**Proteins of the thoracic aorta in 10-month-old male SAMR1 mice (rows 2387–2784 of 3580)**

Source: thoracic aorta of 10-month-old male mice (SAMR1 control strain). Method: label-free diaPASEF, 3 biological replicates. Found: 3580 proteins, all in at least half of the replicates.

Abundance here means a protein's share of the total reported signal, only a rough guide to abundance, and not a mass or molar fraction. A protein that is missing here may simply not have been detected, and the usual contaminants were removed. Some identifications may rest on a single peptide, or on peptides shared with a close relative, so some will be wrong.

| rank | symbol | share (ppm) |
| --- | --- | --- |
| 2387 | Wipf1 | 9.8 |
| 2388 | Card19 | 9.8 |
| 2389 | Mrpl41 | 9.8 |
| 2390 | Msi2 | 9.8 |
| 2391 | Dcps | 9.8 |
| 2392 | Pld3 | 9.8 |
| 2393 | Pex5 | 9.8 |
| 2394 | Thoc5 | 9.8 |
| 2395 | Egfbp2/Klk1b26 | 9.7 |
| 2396 | Cggbp1 | 9.7 |
| 2397 | Rab4b | 9.7 |
| 2398 | Gfm1 | 9.7 |
| 2399 | Gng7 | 9.7 |
| 2400 | Amy2a5 | 9.7 |
| 2401 | Fxr1 | 9.7 |
| 2402 | Scarb2 | 9.7 |
| 2403 | Parp1 | 9.7 |
| 2404 | Mrpl37 | 9.6 |
| 2405 | Lnpk | 9.6 |
| 2406 | Echdc2 | 9.6 |
| 2407 | Poglut1 | 9.6 |
| 2408 | Gng2 | 9.6 |
| 2409 | Mtres1 | 9.6 |
| 2410 | Surf1 | 9.6 |
| 2411 | Eif3k | 9.5 |
| 2412 | Snu13 | 9.5 |
| 2413 | Specc1l | 9.5 |
| 2414 | Abhd16a | 9.5 |
| 2415 | Stx4 | 9.5 |
| 2416 | Scfd1 | 9.5 |
| 2417 | Abcb8 | 9.5 |
| 2418 | Gne | 9.5 |
| 2419 | Rab9a | 9.5 |
| 2420 | Dhrs4 | 9.5 |
| 2421 | Coq7 | 9.5 |
| 2422 | Acss2 | 9.4 |
| 2423 | F5 | 9.4 |
| 2424 | Lyrm4 | 9.4 |
| 2425 | Top1 | 9.4 |
| 2426 | Sumo3 | 9.4 |
| 2427 | Masp1 | 9.4 |
| 2428 | Ppp2r5b | 9.4 |
| 2429 | Lamtor1 | 9.4 |
| 2430 | Ldlrap1 | 9.3 |
| 2431 | Araf/Braf/Raf1 | 9.3 |
| 2432 | Fam114a1 | 9.3 |
| 2433 | Ermp1 | 9.3 |
| 2434 | Arap1 | 9.3 |
| 2435 | Selenop | 9.3 |
| 2436 | Hycc1/Hycc2 | 9.2 |
| 2437 | Acsm5 | 9.2 |
| 2438 | Specc1 | 9.2 |
| 2439 | Epn1 | 9.2 |
| 2440 | Frzb | 9.2 |
| 2441 | Carm1 | 9.2 |
| 2442 | Rap2b | 9.1 |
| 2443 | Ckap5 | 9.1 |
| 2444 | Vps37c | 9.1 |
| 2445 | Brk1 | 9.1 |
| 2446 | Ppcs | 9.1 |
| 2447 | Eva1b | 9.1 |
| 2448 | Pam16 | 9.1 |
| 2449 | Fech | 9.1 |
| 2450 | Gyg1 | 9.1 |
| 2451 | Pdcl | 9.1 |
| 2452 | Myef2 | 9.1 |
| 2453 | Rbpms2 | 9.1 |
| 2454 | Map2k2 | 9 |
| 2455 | Mtfp1 | 9 |
| 2456 | Gart | 9 |
| 2457 | Fxn | 9 |
| 2458 | Adi1 | 9 |
| 2459 | Fam136a | 9 |
| 2460 | Mettl26 | 9 |
| 2461 | Rcc1 | 9 |
| 2462 | Pitpnb | 8.9 |
| 2463 | Fam234a | 8.9 |
| 2464 | Cnih4 | 8.9 |
| 2465 | Exoc1 | 8.9 |
| 2466 | Rpl21 | 8.9 |
| 2467 | Ndufa3 | 8.9 |
| 2468 | Gnpnat1 | 8.9 |
| 2469 | Ppp1r9b | 8.9 |
| 2470 | Plod1 | 8.9 |
| 2471 | Ppp2r5c | 8.8 |
| 2472 | Naa50 | 8.8 |
| 2473 | Adam17 | 8.8 |
| 2474 | Hspa12a | 8.8 |
| 2475 | Tjp2 | 8.8 |
| 2476 | Vac14 | 8.8 |
| 2477 | Synj2bp | 8.8 |
| 2478 | Hars2 | 8.8 |
| 2479 | Dnajc10 | 8.7 |
| 2480 | Nt5c3b | 8.7 |
| 2481 | Alox12 | 8.7 |
| 2482 | Rela | 8.7 |
| 2483 | Pfas | 8.7 |
| 2484 | Arhgef7 | 8.7 |
| 2485 | Arfgef2 | 8.7 |
| 2486 | Smim20 | 8.7 |
| 2487 | Slc2a3 | 8.7 |
| 2488 | Vps36 | 8.7 |
| 2489 | Dpp4 | 8.7 |
| 2490 | Celf2 | 8.6 |
| 2491 | Commd6 | 8.6 |
| 2492 | Stat1 | 8.6 |
| 2493 | Adprh | 8.6 |
| 2494 | Lars2 | 8.6 |
| 2495 | Nxn | 8.6 |
| 2496 | Sult1a1 | 8.6 |
| 2497 | Eif3h | 8.6 |
| 2498 | Smad2/Smad3/Smad9 | 8.6 |
| 2499 | Xpnpep1 | 8.6 |
| 2500 | Endog | 8.5 |
| 2501 | Acsm3 | 8.5 |
| 2502 | Tkfc | 8.5 |
| 2503 | Tnnt1 | 8.5 |
| 2504 | Slc16a10 | 8.5 |
| 2505 | Ifi35 | 8.5 |
| 2506 | Txn2 | 8.5 |
| 2507 | Cd2ap | 8.5 |
| 2508 | Haao | 8.4 |
| 2509 | Elmo2 | 8.4 |
| 2510 | Ccdc22 | 8.4 |
| 2511 | Stab1 | 8.4 |
| 2512 | Loxl3 | 8.4 |
| 2513 | Cdc42ep4 | 8.4 |
| 2514 | Huwe1 | 8.4 |
| 2515 | Aldh3a1 | 8.4 |
| 2516 | Golim4 | 8.4 |
| 2517 | Gtpbp1 | 8.4 |
| 2518 | Taok3 | 8.4 |
| 2519 | Aldh5a1 | 8.4 |
| 2520 | Nceh1 | 8.4 |
| 2521 | Tmx2 | 8.4 |
| 2522 | Pde5a | 8.3 |
| 2523 | Tubb4a | 8.3 |
| 2524 | Cul5 | 8.3 |
| 2525 | Trappc4 | 8.3 |
| 2526 | Kif2a | 8.3 |
| 2527 | A1bg | 8.3 |
| 2528 | Arih1 | 8.3 |
| 2529 | Serpine1 | 8.3 |
| 2530 | Ctps1 | 8.3 |
| 2531 | Ankfy1 | 8.3 |
| 2532 | Ap2s1 | 8.3 |
| 2533 | Hgs | 8.3 |
| 2534 | Isca2 | 8.3 |
| 2535 | Stt3b | 8.3 |
| 2536 | Snx15 | 8.2 |
| 2537 | Fry | 8.2 |
| 2538 | Kdsr | 8.2 |
| 2539 | S100a1 | 8.2 |
| 2540 | Cpsf7 | 8.2 |
| 2541 | Enpp4 | 8.2 |
| 2542 | Ldhd | 8.2 |
| 2543 | C1s1 | 8.2 |
| 2544 | Rab11fip5 | 8.1 |
| 2545 | Swap70 | 8.1 |
| 2546 | Uqcc2 | 8.1 |
| 2547 | Atp9a | 8.1 |
| 2548 | Plod3 | 8.1 |
| 2549 | Gaa | 8.1 |
| 2550 | Ppm1f | 8.1 |
| 2551 | Cdc42bpa | 8.1 |
| 2552 | Cenpv | 8.1 |
| 2553 | Gatd1 | 8 |
| 2554 | Pgm3 | 8 |
| 2555 | Acad11 | 8 |
| 2556 | Selenoo | 8 |
| 2557 | Fmo5 | 8 |
| 2558 | Xpo7 | 8 |
| 2559 | Mapk14 | 8 |
| 2560 | Ssrp1 | 8 |
| 2561 | Scpep1 | 7.9 |
| 2562 | Ndufaf2 | 7.9 |
| 2563 | Mtnd4 | 7.9 |
| 2564 | Mycbp | 7.9 |
| 2565 | Nfkb1 | 7.9 |
| 2566 | L2hgdh | 7.9 |
| 2567 | Clpx | 7.9 |
| 2568 | Faf1 | 7.8 |
| 2569 | Nrp1 | 7.8 |
| 2570 | Tstd3 | 7.8 |
| 2571 | Stat3 | 7.8 |
| 2572 | Basp1 | 7.8 |
| 2573 | F12 | 7.8 |
| 2574 | Abcg2 | 7.8 |
| 2575 | Ap3s1 | 7.8 |
| 2576 | Nudt3 | 7.8 |
| 2577 | Kank4 | 7.8 |
| 2578 | Etf1 | 7.8 |
| 2579 | Fgf2 | 7.8 |
| 2580 | Plcb1 | 7.7 |
| 2581 | Ccdc47 | 7.7 |
| 2582 | Yme1l1 | 7.7 |
| 2583 | Psme3 | 7.7 |
| 2584 | Plxnb2 | 7.7 |
| 2585 | Rps24 | 7.7 |
| 2586 | Amacr | 7.7 |
| 2587 | Adgre5 | 7.7 |
| 2588 | Dtymk | 7.6 |
| 2589 | F9 | 7.6 |
| 2590 | Tomm34 | 7.6 |
| 2591 | Nipsnap3b | 7.6 |
| 2592 | Scamp3 | 7.6 |
| 2593 | Tom1 | 7.5 |
| 2594 | Apcs | 7.5 |
| 2595 | Hs1bp3 | 7.5 |
| 2596 | Wfs1 | 7.5 |
| 2597 | Abcb7 | 7.5 |
| 2598 | Selenot | 7.5 |
| 2599 | Yap1 | 7.5 |
| 2600 | Gmpr | 7.5 |
| 2601 | Cuedc1 | 7.5 |
| 2602 | Hmbs | 7.5 |
| 2603 | Tcn2 | 7.4 |
| 2604 | Ptk2 | 7.4 |
| 2605 | Pacsin3 | 7.4 |
| 2606 | Smc3 | 7.4 |
| 2607 | Ccar2 | 7.4 |
| 2608 | Nudt4 | 7.4 |
| 2609 | Tfrc | 7.4 |
| 2610 | Acy1 | 7.4 |
| 2611 | Tmem165 | 7.4 |
| 2612 | Sh3pxd2b | 7.4 |
| 2613 | Tgoln1/Tgoln2 | 7.3 |
| 2614 | Tnks1bp1 | 7.3 |
| 2615 | Nherf1 | 7.3 |
| 2616 | Pycard | 7.3 |
| 2617 | Nup155 | 7.3 |
| 2618 | Creg1 | 7.3 |
| 2619 | Sec61g | 7.3 |
| 2620 | Dcaf7 | 7.3 |
| 2621 | Prune1 | 7.3 |
| 2622 | Mtco1 | 7.3 |
| 2623 | Acsf3 | 7.2 |
| 2624 | Agfg1 | 7.2 |
| 2625 | Atxn10 | 7.2 |
| 2626 | Mfsd10 | 7.2 |
| 2627 | Memo1 | 7.2 |
| 2628 | Ptpn23 | 7.2 |
| 2629 | Arfgap3 | 7.2 |
| 2630 | Emc3 | 7.2 |
| 2631 | Bpnt1 | 7.2 |
| 2632 | Dazap1 | 7.2 |
| 2633 | Rab21 | 7.2 |
| 2634 | Irf3 | 7.2 |
| 2635 | Ndufaf1 | 7.1 |
| 2636 | Ampd1 | 7.1 |
| 2637 | Fcn1 | 7.1 |
| 2638 | Spart | 7.1 |
| 2639 | Scara3 | 7.1 |
| 2640 | Fam162a | 7.1 |
| 2641 | Ermap | 7.1 |
| 2642 | Adrm1 | 7.1 |
| 2643 | Paip1 | 7.1 |
| 2644 | Mars2 | 7.1 |
| 2645 | Srp9 | 7 |
| 2646 | Rbm39 | 7 |
| 2647 | Pde6d | 7 |
| 2648 | Srsf5 | 7 |
| 2649 | Slc1a5 | 7 |
| 2650 | Ergic3 | 7 |
| 2651 | Ddx46 | 7 |
| 2652 | Dennd2b | 7 |
| 2653 | Commd2 | 7 |
| 2654 | Znf207 | 7 |
| 2655 | Aldh18a1 | 7 |
| 2656 | Kras | 6.9 |
| 2657 | Shmt1 | 6.9 |
| 2658 | Kpna1 | 6.9 |
| 2659 | Dnm1 | 6.9 |
| 2660 | Nup62 | 6.9 |
| 2661 | Rras2 | 6.9 |
| 2662 | Tbc1d15 | 6.9 |
| 2663 | Srp54 | 6.8 |
| 2664 | Hsdl1 | 6.8 |
| 2665 | Uros | 6.8 |
| 2666 | Efl1 | 6.8 |
| 2667 | Selenof | 6.8 |
| 2668 | Tmem11 | 6.8 |
| 2669 | Pm20d1 | 6.8 |
| 2670 | Sync | 6.8 |
| 2671 | Sdr39u1 | 6.8 |
| 2672 | Smarcb1 | 6.8 |
| 2673 | S100a8 | 6.8 |
| 2674 | Vps13a | 6.8 |
| 2675 | Gmfb | 6.8 |
| 2676 | Ezr | 6.7 |
| 2677 | Eef1e1 | 6.7 |
| 2678 | Itgb4 | 6.7 |
| 2679 | Mt-Cyb | 6.7 |
| 2680 | Dmpk | 6.7 |
| 2681 | RtcA | 6.7 |
| 2682 | Coq3 | 6.7 |
| 2683 | Cdc42bpb | 6.7 |
| 2684 | Thnsl2 | 6.7 |
| 2685 | Dhtkd1 | 6.7 |
| 2686 | Wdr44 | 6.7 |
| 2687 | Ap1g1 | 6.7 |
| 2688 | Ddx21 | 6.7 |
| 2689 | Ptprz1 | 6.7 |
| 2690 | Rigi | 6.7 |
| 2691 | Usp7 | 6.6 |
| 2692 | Cd151 | 6.6 |
| 2693 | Zbtb8os | 6.6 |
| 2694 | Mmaa | 6.6 |
| 2695 | Clpb | 6.6 |
| 2696 | Abcd3 | 6.6 |
| 2697 | Ecpas | 6.6 |
| 2698 | Cdk5 | 6.6 |
| 2699 | Gfus | 6.6 |
| 2700 | Dap3 | 6.6 |
| 2701 | Plxna4 | 6.6 |
| 2702 | Srpra | 6.6 |
| 2703 | Ppox | 6.6 |
| 2704 | Serhl | 6.6 |
| 2705 | Itga6 | 6.6 |
| 2706 | Naprt | 6.6 |
| 2707 | Ttc7b | 6.5 |
| 2708 | Setd3 | 6.5 |
| 2709 | Gar1 | 6.5 |
| 2710 | Anp32e | 6.5 |
| 2711 | Osbpl9 | 6.5 |
| 2712 | Ap3d1 | 6.5 |
| 2713 | Mob2 | 6.5 |
| 2714 | Timm21 | 6.5 |
| 2715 | Commd7 | 6.5 |
| 2716 | Cend1 | 6.5 |
| 2717 | Tbc1d1 | 6.5 |
| 2718 | Cd81 | 6.5 |
| 2719 | Trappc1 | 6.5 |
| 2720 | Akr1b8 | 6.5 |
| 2721 | Gphn | 6.5 |
| 2722 | Man2b1 | 6.4 |
| 2723 | Golga3 | 6.4 |
| 2724 | Lancl3 | 6.4 |
| 2725 | Mtmr9 | 6.4 |
| 2726 | Bnip3l | 6.4 |
| 2727 | Trnt1 | 6.4 |
| 2728 | Jagn1 | 6.4 |
| 2729 | Skic8 | 6.4 |
| 2730 | Gng10 | 6.4 |
| 2731 | Stk3 | 6.4 |
| 2732 | Dctn4 | 6.4 |
| 2733 | Mindy1 | 6.4 |
| 2734 | Wars2 | 6.4 |
| 2735 | Sel1l | 6.4 |
| 2736 | Bag5 | 6.3 |
| 2737 | Pcbp3 | 6.3 |
| 2738 | Cyp2c29 | 6.3 |
| 2739 | Gamt | 6.3 |
| 2740 | Copz1 | 6.3 |
| 2741 | Degs1 | 6.3 |
| 2742 | Tapbpl | 6.3 |
| 2743 | Bri3bp | 6.3 |
| 2744 | Rps29 | 6.2 |
| 2745 | Rbm25 | 6.2 |
| 2746 | Pnpt1 | 6.2 |
| 2747 | Col28a1 | 6.2 |
| 2748 | Usp47 | 6.2 |
| 2749 | Jak1 | 6.2 |
| 2750 | Kank3 | 6.2 |
| 2751 | Lrrc57 | 6.2 |
| 2752 | Gypc | 6.2 |
| 2753 | Stk38l | 6.2 |
| 2754 | Mpv17 | 6.2 |
| 2755 | Aak1 | 6.2 |
| 2756 | Rap1gds1 | 6.1 |
| 2757 | Tacc1 | 6.1 |
| 2758 | Agt | 6.1 |
| 2759 | Washc1 | 6.1 |
| 2760 | Slc25a10 | 6.1 |
| 2761 | Ap3b1 | 6.1 |
| 2762 | Mmp17 | 6.1 |
| 2763 | Bdh1 | 6.1 |
| 2764 | Armc6 | 6.1 |
| 2765 | C2 | 6 |
| 2766 | Sirpa | 6 |
| 2767 | Snap29 | 6 |
| 2768 | Tcerg1 | 6 |
| 2769 | Gpc1 | 6 |
| 2770 | Rab3a | 6 |
| 2771 | Cstf2 | 6 |
| 2772 | Rbm14 | 6 |
| 2773 | Ddx42 | 6 |
| 2774 | Q6PIU9 | 6 |
| 2775 | Bcs1l | 6 |
| 2776 | Atxn3 | 5.9 |
| 2777 | Ano6 | 5.9 |
| 2778 | Gbp7 | 5.9 |
| 2779 | Pid1 | 5.9 |
| 2780 | Dok3 | 5.9 |
| 2781 | Tsfm | 5.9 |
| 2782 | Pbld2/Pbld1 | 5.9 |
| 2783 | Sort1 | 5.9 |
| 2784 | Slit3 | 5.9 |